**PA4558 – Peptidyl-prolyl cis-trans isomerase, Pseudomonas aeruginosa**

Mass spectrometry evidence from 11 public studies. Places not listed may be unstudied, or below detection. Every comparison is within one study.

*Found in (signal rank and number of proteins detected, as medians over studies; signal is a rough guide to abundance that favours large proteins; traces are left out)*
- cultured cells [no. 890 of 2800 (9 studies, middle half 660 to 1200)]
- intracellular in epithelial cells (Pseudomonas aeruginosa with Homo sapiens) [no. 1400 of 4200 (1 study)]
- cultured cells (Pseudomonas aeruginosa with Pseudomonas phage phiKZ) [no. 1600 of 3000 (2 studies, 1500 to 1700)]

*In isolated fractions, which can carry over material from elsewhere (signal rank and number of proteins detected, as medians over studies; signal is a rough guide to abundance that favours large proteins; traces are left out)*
- cultured cells, soluble fraction [no. 240 of 2200 (1 study)]